== pepN, Aminopeptidase N, Bordetella pertussis ==

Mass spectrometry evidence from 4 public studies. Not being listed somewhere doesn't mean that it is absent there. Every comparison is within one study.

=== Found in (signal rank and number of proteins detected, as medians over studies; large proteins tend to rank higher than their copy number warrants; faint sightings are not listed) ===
cultured cells  #320 of 1500 (4 studies, 170 to 520)

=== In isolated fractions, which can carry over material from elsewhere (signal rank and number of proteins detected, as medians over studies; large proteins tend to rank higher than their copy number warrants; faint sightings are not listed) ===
cultured cells, culture medium  #190 of 710 (1 study)

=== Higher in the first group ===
50 mM MgSO4 modulating conditions vs non-modulating conditions, in wild type, in Bordetella pertussis Tohama I cells grown in Stainer-Scholte medium: 1.5-fold (n=5)